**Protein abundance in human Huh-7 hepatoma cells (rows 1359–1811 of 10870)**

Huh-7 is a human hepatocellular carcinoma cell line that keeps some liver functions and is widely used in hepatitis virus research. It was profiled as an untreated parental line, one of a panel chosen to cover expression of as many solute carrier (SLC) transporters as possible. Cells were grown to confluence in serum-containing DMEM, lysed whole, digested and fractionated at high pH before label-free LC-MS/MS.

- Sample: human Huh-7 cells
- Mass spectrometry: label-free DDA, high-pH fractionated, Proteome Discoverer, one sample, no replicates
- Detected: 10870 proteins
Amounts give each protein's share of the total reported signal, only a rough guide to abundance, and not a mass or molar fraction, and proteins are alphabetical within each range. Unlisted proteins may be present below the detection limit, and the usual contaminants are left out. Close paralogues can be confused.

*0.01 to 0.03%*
gene	accession
AAK1	Q2M2I8
AAMP	Q13685
ACADSB	P45954
ACBD3	Q9H3P7
ADH7	P40394
AHCTF1	Q8WYP5
AKAP1	Q92667
ALDH9A1	P49189
ANKRD44	Q8N8A2
AP1G1	O43747
AP2M1	Q96CW1
AQR	O60306
ARFGAP2	Q8N6H7
ARHGAP1	Q07960
ARID1A	O14497
ARPC5	O15511
ARSL	P51690
ATAD3A	Q9NVI7
BAG2	O95816
BANF1	O75531
BAX	Q07812
BCAR1	P56945
BZW2	Q9Y6E2
C4A	P0C0L4
CBR1	P16152
CCN1	O00622
CCN2	P29279
CCS	O14618
CD63	P08962
CDC73	Q6P1J9
CDH2	P19022
CEBPZ	Q03701
CENPF	P49454
CGN	Q9P2M7
CIAPIN1	Q6FI81
CIT	O14578
COPS3	Q9UNS2
COX5B	P10606
COX6C	P09669
CPS1	P31327
CSK	P41240
CSTB	P04080
CTBP1	Q13363
CTSA	P10619
CYC1	P08574
CYFIP1	Q7L576
DAP3	P51398
DDAH2	O95865
DDX27	Q96GQ7
DDX47	Q9H0S4
DDX54	Q8TDD1
DHRS7	Q9Y394
DHX38	Q92620
DIABLO	Q9NR28
DIDO1	Q9BTC0
DNAJC8	O75937
DNAJC9	Q8WXX5
DOCK7	Q96N67
ECI2	O75521
EDF1	O60869
EHHADH	Q08426
EIF2A	Q9BY44
EIF2S3	P41091
EIF3M	Q7L2H7
EMC1	Q8N766
EPS15L1	Q9UBC2
EPS8L2	Q9H6S3
ERAP1	Q9NZ08
ERBIN	Q96RT1
ERO1A	Q96HE7
ESF1	Q9H501
EXOSC6	Q5RKV6
F11R	Q9Y624
FAM50A	Q14320
FAM98B	Q52LJ0
FBLIM1	Q8WUP2
FGD4	Q96M96
FGFR4	P22455
FKBP8	Q14318
FLRT3	Q9NZU0
FTH1	P02794
FTL	P02792
GAA	P10253
GALNT2	Q10471
GATAD2B	Q8WXI9
GCC2	Q8IWJ2
GFUS	Q13630
GGCX	P38435
GIGYF2	Q6Y7W6
GIPC1	O14908
GLYR1	Q49A26
GNB2	P62879
GNL3	Q9BVP2
GPCPD1	Q9NPB8
GRWD1	Q9BQ67
GTF3C5	Q9Y5Q8
H2AZ2	Q71UI9
HACD3	Q9P035
HADH	Q16836
HCCS	P53701
HDAC1	Q13547
HDAC2	Q92769
HEATR1	Q9H583
HGS	O14964
HIBADH	P31937
HIBCH	Q6NVY1
HMGCR	P04035
HNMT	P50135
IL18	Q14116
INTS6	Q9UL03
IQCE	Q6IPM2
IRF2BP2	Q7Z5L9
ISOC1	Q96CN7
ITGA2	P17301
ITPR2	Q14571
JAK1	P23458
KAT6A	Q92794
KDM1A	O60341
KDM4A	O75164
KIF11	P52732
KIF2A	O00139
KIF2C	Q99661
KLC1	Q07866
KLC2	Q9H0B6
L3MBTL3	Q96JM7
LACTB2	Q53H82
LAMA5	O15230
LAMP2	P13473
LARP4	Q71RC2
LEMD3	Q9Y2U8
LIG1	P18858
LRRFIP1	Q32MZ4
MANF	P55145
MAT2B	Q9NZL9
METTL3	Q86U44
MFN1	Q8IWA4
MICAL3	Q7RTP6
MMAB	Q96EY8
MRPL12	P52815
MRPL39	Q9NYK5
MRPL45	Q9BRJ2
MSH2	P43246
MYDGF	Q969H8
MYO1E	Q12965
NAA10	P41227
NAPG	Q99747
NAXE	Q8NCW5
NCAPH	Q15003
NDRG1	Q92597
NDUFA10	O95299
NDUFA4	O00483
NDUFV1	P49821
NECTIN2	Q92692
NFKB2	Q00653
NIPBL	Q6KC79
NMT1	P30419
NT5C2	P49902
NUDT5	Q9UKK9
NUP160	Q12769
NUP54	Q7Z3B4
NUP88	Q99567
OSGEP	Q9NPF4
PAK4	O96013
PALLD	Q8WX93
PAPSS1	O43252
PAPSS2	O95340
PAWR	Q96IZ0
PDAP1	Q13442
PDCD6	O75340
PDE12	Q6L8Q7
PGAM5	Q96HS1
PIN1	Q13526
PIR	O00625
PLD3	Q8IV08
PLOD1	Q02809
PNPLA6	Q8IY17
POLDIP3	Q9BY77
POP1	Q99575
PPA2	Q9H2U2
PPFIBP1	Q86W92
PPIL1	Q9Y3C6
PPP1CB	P62140
PPP1R7	Q15435
PPP4R1	Q8TF05
PPP5C	P53041
PRKAR1A	P10644
PRPS1	P60891
PRXL2A	Q9BRX8
PSME4	Q14997
PTCD3	Q96EY7
PTPN1	P18031
RAC1	P63000
RAVER1	Q8IY67
RBM26	Q5T8P6
RBM3	P98179
RDH11	Q8TC12
RECQL	P46063
REXO4	Q9GZR2
RFC4	P35249
RNF40	O75150
RO60	P10155
ROCK1	Q13464
RPL37A	P61513
RRS1	Q15050
RSU1	Q15404
RTF1	Q92541
SAFB	Q15424
SAMM50	Q9Y512
SAR1A	Q9NR31
SBDS	Q9Y3A5
SCAMP2	O15127
SCARB2	Q14108
SCRIB	Q14160
SCYL1	Q96KG9
SEC62	Q99442
SELENBP1	Q13228
SERPINB9	P50453
SFN	P31947
SIN3A	Q96ST3
SLC38A2	Q96QD8
SLC4A2	P04920
SLTM	Q9NWH9
SNRPG	P62308
SNW1	Q13573
SNX1	Q13596
SPECC1L	Q69YQ0
SSBP1	Q04837
SSR1	P43307
STAT3	P40763
STRBP	Q96SI9
SUCLG1	P53597
SURF4	O15260
SYNE2	Q8WXH0
TACC1	O75410
TBL2	Q9Y4P3
TK1	P04183
TKFC	Q3LXA3
TM9SF3	Q9HD45
TMED2	Q15363
TMED7	Q9Y3B3
TMEM214	Q6NUQ4
TMOD3	Q9NYL9
TNPO3	Q9Y5L0
TOR1AIP1	Q5JTV8
TPP1	O14773
TRA2B	P62995
TRIM24	O15164
TRIM25	Q14258
TSN	Q15631
TXNDC17	Q9BRA2
TXNRD2	Q9NNW7
UACA	Q9BZF9
UBA3	Q8TBC4
UFL1	O94874
UHRF1	Q96T88
UNC45A	Q9H3U1
USP24	Q9UPU5
USP42	Q9H9J4
USP9X	Q93008
VAV2	P52735
WDR12	Q9GZL7
WDR33	Q9C0J8
XPO5	Q9HAV4
XRCC1	P18887
YTHDF3	Q7Z739
ZC3H14	Q6PJT7

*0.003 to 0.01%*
symbol	protein id
AARS2	Q5JTZ9
AARSD1	Q9BTE6
ABHD10	Q9NUJ1
ACADM	P11310
ACOX1	Q15067
ACSS3	Q9H6R3
ADGRG6	Q86SQ4
ADI1	Q9BV57
ADRM1	Q16186
AGK	Q53H12
AKAP8	O43823
ALCAM	Q13740
ANKFY1	Q9P2R3
ARFGAP1	Q8N6T3
ARFIP1	P53367
ASL	P04424
ATP5F1D	P30049
ATP6V0D1	P61421
ATP6V1E1	P36543
BAG3	O95817
BTAF1	O14981
CAP2	P40123
CAPN2	P17655
CAPN7	Q9Y6W3
CAPNS1	P04632
CASK	O14936
CCDC124	Q96CT7
CD151	P48509
CDC42BPB	Q9Y5S2
CERS2	Q96G23
CHLSN	Q9BRJ6
CHP1	Q99653
CIP2A	Q8TCG1
CLIP2	Q9UDT6
COTL1	Q14019
COX6A1	P12074
CTSB	P07858
DAD1	P61803
DAG1	Q14118
DAZAP1	Q96EP5
DCUN1D5	Q9BTE7
DENND11	A4D1U4
DNAJA3	Q96EY1
DYNC1LI2	O43237
EIF2B1	Q14232
EIF3K	Q9UBQ5
ENPP1	P22413
EXOC3	O60645
EXOC7	Q9UPT5
EXPH5	Q8NEV8
FAM3C	Q92520
FAM98A	Q8NCA5
FHL2	Q14192
FKBP2	P26885
FXR2	P51116
GAMT	Q14353
GBE1	Q04446
GCLM	P48507
GLB1	P16278
GNA13	Q14344
GNE	Q9Y223
GNL1	P36915
GNPAT	O15228
GNS	P15586
GRB2	P62993
GRK2	P25098
GRSF1	Q12849
GTF3C4	Q9UKN8
H1-0	P07305
HELLS	Q9NRZ9
HEXB	P07686
HMGA2	P52926
HPRT1	P00492
HTT	P42858
IK	Q13123
IL6ST	P40189
IQGAP3	Q86VI3
ITPR1	Q14643
KDM3B	Q7LBC6
KIF15	Q9NS87
L1RE1	Q9UN81
LARP7	Q4G0J3
LRRC40	Q9H9A6
LUZP1	Q86V48
MAST2	Q6P0Q8
METAP1	P53582
MLEC	Q14165
MRE11	P49959
MRPL11	Q9Y3B7
MRPL47	Q9HD33
MRPS15	P82914
MTAP	Q13126
MTX1	Q13505
NAA30	Q147X3
NAE1	Q13564
NCOA5	Q9HCD5
NCOR1	O75376
NELFA	Q9H3P2
NFKB1	P19838
NIT2	Q9NQR4
NOB1	Q9ULX3
NUDCD1	Q96RS6
NUP35	Q8NFH5
OGDH	Q02218
OPA1	O60313
OPLAH	O14841
OSTC	Q9NRP0
P3H1	Q32P28
PACSIN3	Q9UKS6
PALS2	Q9NZW5
PDXK	O00764
PELP1	Q8IZL8
PFDN2	Q9UHV9
PGRMC1	O00264
PGRMC2	O15173
PKN2	Q16513
PLBD2	Q8NHP8
PNPT1	Q8TCS8
POLD1	P28340
POLDIP2	Q9Y2S7
PPHLN1	Q8NEY8
PPP6R2	O75170
PRKAA1	Q13131
PSIP1	O75475
PSMF1	Q92530
PTGES2	Q9H7Z7
PTPRK	Q15262
PYCR2	Q96C36
PYM1	Q9BRP8
RAD21	O60216
RAE1	P78406
RANBP3	Q9H6Z4
RFC2	P35250
RFC5	P40937
RNF20	Q5VTR2
RPA2	P15927
RPF2	Q9H7B2
RPL37	P61927
RPS27	P42677
SEC61B	P60468
SEPHS1	P49903
SEPTIN10	Q9P0V9
SERPINB6	P35237
SLK	Q9H2G2
SMAP	O00193
SMARCC2	Q8TAQ2
SMS	P52788
SNRPA	P09012
SNRPD1	P62314
SNTB2	Q13425
SNX4	O95219
SPTLC1	O15269
SRRM1	Q8IYB3
SRSF11	Q05519
STX7	O15400
SULT2A1	Q06520
TACC3	Q9Y6A5
TERF2IP	Q9NYB0
TIMM50	Q3ZCQ8
TMA7	Q9Y2S6
TMED5	Q9Y3A6
TOM1	O60784
TOP2B	Q02880
TPD52	P55327
TRIP12	Q14669
TRMT6	Q9UJA5
TSG101	Q99816
TSPAN6	O43657
TST	Q16762
TUBG1	P23258
TYMS	P04818
UBE2L3	P68036
UBE2Z	Q9H832
UBXN1	Q04323
UFD1	Q92890
UQCRB	P14927
USP15	Q9Y4E8
USP39	Q53GS9
VPS33B	Q9H267
VWA8	A3KMH1
WDR77	Q9BQA1
YBX3	P16989
YME1L1	Q96TA2
ZC3H4	Q9UPT8
ZDHHC5	Q9C0B5
ZMPSTE24	O75844
ZNF787	Q6DD87